Title: Saccharomyces cerevisiae FHL1 (Pre-rRNA-processing protein FHL1)

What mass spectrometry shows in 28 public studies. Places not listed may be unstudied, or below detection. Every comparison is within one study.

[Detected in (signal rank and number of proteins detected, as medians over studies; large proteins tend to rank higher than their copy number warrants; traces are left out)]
  cultured cells — #2100 of 3800 (21 studies, middle half 1900 to 2600)

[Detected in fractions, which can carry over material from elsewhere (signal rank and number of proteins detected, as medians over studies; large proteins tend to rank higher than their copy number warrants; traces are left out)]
  cultured cells, chromatin — #970 of 4600 (1 study)

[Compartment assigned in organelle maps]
  nucleus — yeast cells

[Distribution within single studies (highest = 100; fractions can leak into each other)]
  fractions of cultured cells: 50 kDa filter retentate 100, 30 kDa filter retentate 46, 100 kDa filter retentate 25
  fractions of cultured cells: 12,000 g pellet 100, 78,000 g pellet 99, 24,000 g pellet 93, 1,000 g pellet 87, down to cytosol 34

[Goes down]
  soluble fraction of Saccharomyces cerevisiae cultures; 46 °C for 30 min vs 25 °C: quantified only in 25 °C (n=3)
  chromatin fraction of alpha-factor G1-arrested Saccharomyces cerevisiae cells; Zeocin vs untreated, in wild-type cells: 1.8x (n=3)
  clarified lysate of Saccharomyces cerevisiae BY4742 cells from log-phase culture; desiccated and rehydrated soluble fraction vs total lysate: 1.8x (n=3)

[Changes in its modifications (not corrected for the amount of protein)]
  S184 phosphorylation (P39521): Saccharomyces cerevisiae BY4741 cells; starvation vs exponential growth: quantified only in Exponential (n=2)
  S393 phosphorylation (P39521): Saccharomyces cerevisiae cells grown in synthetic dextrose complete medium; rapamycin for 1 h vs untreated, in npr1 deletion cells: 1.5x lower (n=3)
  S393 phosphorylation (P39521): Saccharomyces cerevisiae cells grown in SD medium; 8 days of starvation vs exponential growth, both untreated: 8.9x lower (n=3)
  S393 phosphorylation (P39521): Saccharomyces cerevisiae cells grown in SD medium; heat shock vs exponential growth, both untreated: 2.5x lower (n=3)
  S393 phosphorylation (P39521): Saccharomyces cerevisiae BY4741 cells; starvation vs exponential growth: 3.6x lower (n=2)
  S40 phosphorylation (P39521): Saccharomyces cerevisiae cells grown in synthetic dextrose complete medium; rapamycin for 1 h vs untreated, in npr1 deletion cells: 1.6x higher (n=3)
  S44 phosphorylation (P39521): Saccharomyces cerevisiae cells grown in SD medium; 8 days of starvation vs exponential growth, both untreated: 6x lower (n=3)
  S44 phosphorylation (P39521): Saccharomyces cerevisiae BY4741 cells; starvation vs exponential growth: 5x lower (n=2)
  T165 phosphorylation (P39521): Saccharomyces cerevisiae cells grown in synthetic dextrose complete medium; rapamycin for 1 h vs untreated, in npr1 deletion cells: 2.6x higher (n=3)
  T165 phosphorylation (P39521): Saccharomyces cerevisiae wild-type cells grown in synthetic dextrose complete medium; nitrogen starvation vs exponential growth, wild type: 1.8x higher (n=6)
  T165 phosphorylation (P39521): Saccharomyces cerevisiae BY4741 cells; starvation vs exponential growth: 3.5x higher (n=2)